## ARHGAP45 interaction partners in human Jurkat T cells after 5 min of anti-CD3 stimulation

ARHGAP45 (HMHA1) is a Rho GTPase-activating protein found mostly in blood cells; it speeds GTP hydrolysis by RhoA and so turns this regulator of the actin cytoskeleton off. Jurkat T cells lacking endogenous ARHGAP45 but re-expressing a One-Strep-tagged copy were stimulated with anti-CD3 antibody for 5 minutes. Tagged complexes were then purified on Strep-Tactin beads and eluted with biotin, alongside matching pull-downs from untagged wild-type Jurkat cells.

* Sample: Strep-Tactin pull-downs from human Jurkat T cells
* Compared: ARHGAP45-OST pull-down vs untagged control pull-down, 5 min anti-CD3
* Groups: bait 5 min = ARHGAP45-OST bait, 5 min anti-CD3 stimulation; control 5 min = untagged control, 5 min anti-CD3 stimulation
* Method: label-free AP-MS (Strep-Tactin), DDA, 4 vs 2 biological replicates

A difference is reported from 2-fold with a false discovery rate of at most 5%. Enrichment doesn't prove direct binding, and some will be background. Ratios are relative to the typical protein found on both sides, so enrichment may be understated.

Of 919 proteins tested, 11 were enriched.

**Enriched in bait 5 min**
* ARHGAP45 Rho GTPase-activating protein 45 | 23000x, 4/4 agree, q=2e-05
* RHOA Transforming protein RhoA | 12x, 4/4 agree, q=0.01
* TNKS Poly [ADP-ribose] polymerase tankyrase-1 | 12x, 4/4 agree, q=0.006
* FLNB Filamin-B | 4.9x, 4/4 agree, q=0.005
* IGF2R Cation-independent mannose-6-phosphate receptor | 4.5x, 4/4 agree, q=0.005
* GRB2 Growth factor receptor-bound protein 2 | 2.7x, 4/4 agree, q=0.04
* YWHAQ 14-3-3 protein theta | 2.6x, 4/4 agree, q=0.04
* PRDX2 Peroxiredoxin-2 | 2.1x, 4/4 agree, q=0.05

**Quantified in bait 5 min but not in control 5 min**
* GMIP GEM-interacting protein | 4/4 replicates
* SVIL Supervillin | 4/4 replicates
* NSF Vesicle-fusing ATPase | 4/4 replicates

RhoA, the GAP's own substrate, co-purifies strongly, together with tankyrase-1. Other co-purifying proteins include the actin-binding proteins filamin-B and supervillin, the adaptor GRB2, and GMIP, another Rho GTPase-activating protein. The bait line is a single engineered clone compared with parental cells. The four bait runs are duplicate mass-spectrometry injections of two biological replicates, not four independent samples.